Sus scrofa CHTF18, Chromosome transmission fidelity factor 18

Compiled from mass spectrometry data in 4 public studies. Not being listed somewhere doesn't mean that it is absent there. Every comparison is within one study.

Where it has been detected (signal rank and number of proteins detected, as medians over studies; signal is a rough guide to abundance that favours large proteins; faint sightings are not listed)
granulosa cells: #990 of 3700 (2 studies, 690 to 1300)
pancreatic ductal organoids: #3800 of 8300 (1 study)
pancreas: #4100 of 6000 (1 study)